# CCDC83, Coiled-coil domain-containing protein 83 in Homo sapiens

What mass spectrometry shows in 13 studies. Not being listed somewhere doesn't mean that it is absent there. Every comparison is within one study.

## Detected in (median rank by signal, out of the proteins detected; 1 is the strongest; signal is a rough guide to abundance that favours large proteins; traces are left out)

- sperm	#2800 of 5000 (3 studies, 2800 to 3400)
- MIA PaCa-2 cells	#3400 of 6000 (2 studies, 2800 to 4000)
- PSN1 cells	#4800 of 8900 (1 study)

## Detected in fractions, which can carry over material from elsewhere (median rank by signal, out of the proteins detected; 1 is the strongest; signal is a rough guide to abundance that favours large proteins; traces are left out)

- Man-13 embryonic stem cells, culture medium	#410 of 2300 (1 study)

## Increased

- adipogenic differentiation (14 days) vs undifferentiated — human bone marrow-derived mesenchymal stromal cells expanded in culture — 9.8-fold (n=5)
- differentiated vs undifferentiated, wild type — human SH-SY5Y neuroblastoma cells — 2.1-fold (n=3)
- retinoic acid in 10% FBS for 6 days vs undifferentiated — human SH-SY5Y neuroblastoma cells — 6.6-fold (n=3)
- retinoic acid then retinoic acid plus TPA in 10% FBS for 6 days vs undifferentiated — human SH-SY5Y neuroblastoma cells — 4.8-fold (n=3)
- retinoic acid in 3% FBS for 6 days vs undifferentiated — human SH-SY5Y neuroblastoma cells — 3.8-fold (n=3)
- retinoic acid then retinoic acid plus TPA in 3% FBS for 6 days vs undifferentiated — human SH-SY5Y neuroblastoma cells — 5.3-fold (n=3)
- temozolomide for 6 days vs untreated — human U251 glioblastoma cells under continuous temozolomide treatment — 1.7-fold (n=5)
- temozolomide for 10 days vs untreated — human U251 glioblastoma cells under continuous temozolomide treatment — 1.6-fold (n=5)
- temozolomide for 13 days vs untreated — human U251 glioblastoma cells under continuous temozolomide treatment — 1.6-fold (n=5)

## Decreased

- iPSC 201B7 vs parental dermal fibroblasts — human induced pluripotent stem cells 201B7 vs human dermal fibroblasts HDF1388 in culture — quantified only in Fibroblasts (n=3)

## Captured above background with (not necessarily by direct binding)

- NS2A BioID vs negative control — BioID proximity-labelled proteins from human T-REx HEK293 cells — 8-fold (n=3)